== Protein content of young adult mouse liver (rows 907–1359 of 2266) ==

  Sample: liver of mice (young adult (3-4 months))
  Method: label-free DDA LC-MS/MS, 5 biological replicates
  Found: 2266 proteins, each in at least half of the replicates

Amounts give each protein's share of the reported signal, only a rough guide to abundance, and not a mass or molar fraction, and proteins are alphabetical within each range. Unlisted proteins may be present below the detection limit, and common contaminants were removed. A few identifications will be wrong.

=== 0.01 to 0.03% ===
gene	protein_id
A1cf	Q5YD48
Aadat	Q9WVM8
Abcb11	Q9QY30
Abcc2	Q8VI47
Abce1	P61222
Acad10	Q8K370
Acad9	Q8JZN5
Acot12	Q9DBK0
Acp5	Q05117
Acsf3	Q3URE1
Acsm3	Q3UNX5
Actn1	Q7TPR4
Adh4	Q9QYY9
Adsl	P54822
Agpat2	Q8K3K7
Ahcyl1	Q80SW1
Aimp2	Q8R010
Akr1e2	Q9DCT1
Alyref/Alyref2	O08583
Anxa4	P97429
Aox1	O54754
Ap2b1	Q9DBG3
Ap2m1	P84091
Apeh	Q8R146
Apmap	Q9D7N9
Apoh	Q01339
Aprt	P08030
Arf4	P61750
Arf6	P62331
Arpc2	Q9CVB6
Arpc4	P59999
As3mt	Q91WU5
Atl3	Q91YH5
Atp13a1	Q9EPE9
Atp6v1g1	Q9CR51
B2m	P01887
Banf1	O54962
Bcap31	Q61335
Blmh	Q8R016
Bola3	Q8CEI1
Btd	Q8CIF4
Btf3	Q64152
C4b	P01029
Ca2	P00920
Cacybp	Q9CXW3
Capns1	O88456
Caprin1	Q60865
Capza2	P47754
Capzb	P47757
Carhsp1	Q9CR86
Ccdc47	Q9D024
Cd81	P35762
Cdh2	P15116
Ces1c	P23953
Chordc1	Q9D1P4
Clic4	Q9QYB1
Clpp	O88696
Cluh	Q5SW19
Copb2	O55029
Coro1b	Q9WUM3
Cryzl2	Q3UNZ8
Ctnnd1	P30999
Cttn	Q60598
Cyp2c70	Q91W64
Cyp4a10	O88833
Cyp51a1	Q8K0C4
Dap	Q91XC8
Dazap1	Q9JII5
Dbnl	Q62418
Ddb1	Q3U1J4
Ddc	O88533
Ddi2	A2ADY9
Ddx1	Q91VR5
Ddx3x/D1Pas1	Q62167
Dglucy	Q8BH86
Dhrs11	Q3U0B3
Dnajb11	Q99KV1
Dnajc3	Q91YW3
Dpp3	Q99KK7
Dpp7	Q9ET22
Dpyd	Q8CHR6
Dync1h1	Q9JHU4
Echdc1	Q9D9V3
Egfr	Q01279
Eif2s2	Q99L45
Eif3c	Q8R1B4
Eif3d	O70194
Eif3e	P60229
Eif3f	Q9DCH4
Eif3h	Q91WK2
Eif3i	Q9QZD9
Eif3j1/Eif3j2	Q3UGC7
Eif3m	Q99JX4
Eif6	O55135
Eloc	P83940
Emc2	Q9CRD2
Epb41	P48193
Epn1	Q80VP1
Eppk1	Q8R0W0
Etnk2	A7MCT6
Etnppl	Q8BWU8
Faah	O08914
Fabp5	Q05816
Fam162a	Q9D6U8
Farsb	Q9WUA2
Fau	P62862
Fkbp3	Q62446
Fkbp8	O35465
Flnb	Q80X90
Fn1	P11276
G3bp1	P97855
Gaa	P70699
Gcsh	Q91WK5
Gdi1	P50396
Gfus	P23591
Gjb1	P28230
Gm20441	G3UYJ7
Gmfb	Q9CQI3
Gmps	Q3THK7
Gnai2	P08752
Gnb2	P62880
Gne	Q91WG8
Gorasp2	Q99JX3
Gsta2	P10648
Gstm6	O35660
Hacd3	Q8K2C9
Hars1	Q61035
Hdhd2	Q3UGR5
Hnrnpa1	P49312
Hnrnpm	Q9D0E1
Hprt1	P00493
Hpx	Q91X72
Hsd17b6	Q9R092
Hsdl2	Q2TPA8
Hspg2	Q05793
Hykk	Q5U5V2
Iars2	Q8BIJ6
Idh3b	Q91VA7
Idh3g	P70404
Ido2	Q8R0V5
Ifi35	Q9D8C4
Iigp1	Q9QZ85
Ilk	O55222
Impa1	O55023
Irgm1	Q60766
Isg15	Q64339
Isoc1	Q91V64
Itgb1	P09055
Itpa	Q9D892
Iyd	Q9DCX8
Kng1	O08677
Kpna3	O35344
Kpna4	O35343
Kyat1	Q8BTY1
Kyat3	Q71RI9
Lactb	Q9EP89
Lasp1	Q61792
Lman2	Q9DBH5
Lmna	P48678
Lmnb1	P14733
Lrp1	Q91ZX7
Lta4h	P24527
Lypla2	Q9WTL7
Matr3	Q8K310
Mcu	Q3UMR5
Metap1	Q8BP48
Mlycd	Q99J39
Mocs1	Q5RKZ7
Mogs	Q80UM7
Mri1	Q9CQT1
Mrpl12	Q9DB15
Mtnd5	P03921
Mtx2	O88441
Mup14	B8JI96
Mycbp	Q9EQS3
Naca	P70670
Nap1l4	Q78ZA7
Napg	Q9CWZ7
Naxd	Q9CZ42
Ndufa11	Q9D8B4
Ndufa6	Q9CQZ5
Ndufb10	Q9DCS9
Ndufb11	O09111
Ndufb5	Q9CQH3
Ndufb8	Q9D6J5
Ndufb9	Q9CQJ8
Ndufs3	Q9DCT2
Ndufs4	Q9CXZ1
Ndufs7	Q9DC70
Ndufs8	Q8K3J1
Ndufv3	Q3U422
Nedd8	P29595
Nme1	P15532
Nono	Q99K48
Npc2	Q9Z0J0
Nsdhl	Q9R1J0
Nudc	O35685
Nudt12	Q9DCN1
Ociad1	Q9CRD0
Oxsm	Q9D404
Paics	Q9DCL9
Pcmt1	P23506
Pdcd6ip	Q9WU78
Pdlim1	O70400
Pex11a	Q9Z211
Pex14	Q9R0A0
Pex3	Q9QXY9
Pgrmc2	Q80UU9
Plg	P20918
Pls3	Q99K51
Pmpcb	Q9CXT8
Ppif	Q99KR7
Ppm1b	P36993
Ppp1cb	P62141
Ppp2ca	P63330
Ppt1	O88531
Prpf19	Q99KP6
Prpsap1	Q9D0M1
Psmb3	Q9R1P1
Psmb4	P99026
Psmb5	O55234
Psmc1	P62192
Psmc2	P46471
Psmc3	O88685
Psmc4	P54775
Psmc5	P62196
Psmc6	P62334
Psmd1	Q3TXS7
Psmd11	Q8BG32
Psmd14	O35593
Psmd3	P14685
Psmd6	Q99JI4
Psmd9	Q9CR00
Ptges2	Q8BWM0
Ptrh2	Q8R2Y8
Pycr3	Q9DCC4
Q5EBG8	Q5EBG8
Qars1	Q8BML9
Rab6a/Rab6b	P35279
Rad23b	P54728
Ranbp1	P34022
Ranbp2	Q9ERU9
Rap1b	Q99JI6
Rars1	Q9D0I9
Rdh16	O54909
Rer1	Q9CQU3
Rpe	Q8VEE0
Rps10	P63325
Rps21	Q9CQR2
Rtcb	Q99LF4
Rtn4ip1	Q924D0
RTRAF	Q9CQE8
S100a1	P56565
Sacm1l	Q9EP69
Samm50	Q8BGH2
Sars1	P26638
Sbds	P70122
Scarb1	Q61009
Scarb2	O35114
Scd1	P13516
Scrn3	Q3TMH2
Sdf2l1	Q9ESP1
Sec22b	O08547
Sel1l	Q9Z2G6
Sephs1	Q8BH69
Septin2	P42208
Septin9	Q80UG5
Serpina1d	Q00897
Set	Q9EQU5
Slc16a1	P53986
Slc25a22	Q9D6M3
Slc29a1	Q9JIM1
Slc39a7	Q31125
Slco1a1	Q9QXZ6
Snrnp70	Q62376
Snrpd2	P62317
Sptbn1	Q62261
Sptbn2	Q68FG2
Sqor	Q9R112
Srm	Q64674
Stt3a	P46978
Sugct	Q7TNE1
Taco1	Q8K0Z7
Tbca	P48428
Tdo2	P48776
Tfg	Q9Z1A1
Thnsl2	Q80W22
Timm8a1	Q9WVA2
Tm7sf2	Q71KT5
Tmed7	E9Q7G1
Tmed9	Q99KF1
Tmem33	Q9CR67
Tomm22	Q9CPQ3
Tomm70	Q9CZW5
Tpk1	Q9R0M5
Tpp2	Q64514
Tpr	F6ZDS4
Trim28	Q62318
Ttc39c	Q8VE09
Txndc12	Q9CQU0
Txndc17	Q9CQM5
Uba5	Q8VE47
Ube2d2/Ube2d3	P62838
Ube2n	P61089
Ubxn1	Q922Y1
Ubxn4	Q8VCH8
Ufm1	P61961
Upb1	Q8VC97
Urad	Q283N4
Urod	P70697
Uso1	Q9Z1Z0
Vapa	Q9WV55
Vapb	Q9QY76
Vat1	Q62465
Vim	P20152
Vps35	Q9EQH3
Vwa8	Q8CC88
Ywhah	P68510

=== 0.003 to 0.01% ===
gene	accession
Abcc6	Q9R1S7
Acacb	E9Q4Z2
Acp1	Q9D358
Afmid	Q8K4H1
Aimp1	P31230
Akr1c20	Q8VC77
Amt	Q8CFA2
Anxa2	P07356
Api5	O35841
Apob	E9Q414
Apoc3	P33622
Apoo	Q9DCZ4
Arl1	P61211
Asah1	Q9WV54
Asgr2	P24721
Aspscr1	Q8VBT9
Atic	Q9CWJ9
Atl2	Q6PA06
Calu	O35887
Capza1	P47753
Cd36	Q08857
Cdc42bpb	Q7TT50
Cnn3	Q9DAW9
Cops3	O88543
Copz1	P61924
Csnk2a1	Q60737
Ctnnb1	Q02248
Ctsc	P97821
Cutc	Q9D8X1
Cyp4f14	Q9EP75
Ddx5	Q61656
Dhx9	O70133
Dnaja3	Q99M87
Dnajc11	Q5U458
Dsp	E9Q557
Dync1i2	O88487
Eefsec	Q9JHW4
Eif2a	Q8BJW6
Eif3b	Q8JZQ9
Elob	P62869
Elovl2	Q9JLJ4
Erh	P84089
Fabp2	P55050
Fahd2a	Q3TC72
FAM120A	Q6A0A9
Ftl1	P29391
Gart	Q64737
Glrx	Q9QUH0
Gns	Q8BFR4
Gpx4	O70325
Gspt1	Q8R050
Hm13	Q9D8V0
Hnrnpc	Q9Z204
Hnrnph1	O35737
Hpgd	Q8VCC1
Hsph1	Q61699
Iars1	Q8BU30
Idi1	P58044
Ighg2c	P01864
Inhca	Q9DBD0
Kars1	Q99MN1
Lgals3bp	Q07797
Lmf1	Q3U3R4
Lyplal1	Q3UFF7
Mat2b	Q99LB6
Mia2	Q91ZV0
Micos13	Q8R404
Mindy1	Q76LS9
Msn	P26041
Naga	Q9QWR8
Nars1	Q8BP47
Nat8f1/Nat8b-ps	Q9JIZ0
Nln	Q91YP2
Npepl1	Q6NSR8
Nt5c	Q9JM14
Nudt19	P11930
Opa1	P58281
Ostf1	Q62422
Pafah1b2	Q61206
Pdap1	Q3UHX2
Pdcd4	Q61823
Phpt1	Q9DAK9
Picalm	Q7M6Y3
Pitpnb	P53811
Pitrm1	Q8K411
Pon2	Q62086
Preb	Q9WUQ2
Prps2	Q9CS42
Psmd12	Q9D8W5
Psmd8	Q9CX56
Ptbp3	Q8BHD7
Ptgr3	Q8BGC4
Rab18	P35293
Rab5c	P35278
Rap1a	P62835
Rbbp9	O88851
Retsat	Q64FW2
Rmdn1	Q9DCV4
Rnpep	Q8VCT3
Rps23	P62267
Rps27	Q6ZWU9
Scfd1	Q8BRF7
Sec24a	Q3U2P1
Sec63	Q8VHE0
Septin11	Q8C1B7
Serpina1b	P22599
Serpinc1	P32261
Serping1	P97290
Slc25a42	Q8R0Y8
Slc25a45	Q8CFJ7
Slc38a3	Q9DCP2
Snrpd1	P62315
Snrpd3	P62320
Snx2	Q9CWK8
Spcs1	A0A2I3BRW0
Spcs2	Q9CYN2
Srp54	P14576
Srp72	F8VQC1
Srpra	Q9DBG7
Srprb	P47758
Srr	Q9QZX7
Srsf7	Q8BL97
Stard5	Q9EPQ7
Tagln2	Q9WVA4
Tat	Q8QZR1
Tmed4	Q8R1V4
Tymp	Q99N42
Ufc1	Q9CR09
Uggt1	Q6P5E4
Usp14	Q9JMA1
Vps26a	P40336
Vps29	Q9QZ88
Vwa5a	Q99KC8
Yars1	Q91WQ3
Zmpste24	Q80W54